== Cer 18:1;O3/20:0 ==

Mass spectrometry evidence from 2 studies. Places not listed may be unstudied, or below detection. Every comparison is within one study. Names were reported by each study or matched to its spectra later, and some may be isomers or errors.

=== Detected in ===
  dorsolateral prefrontal cortex (Homo sapiens); 1 study
  leaf (Lactuca sativa); 1 study
  leaf (Ocimum basilicum); 1 study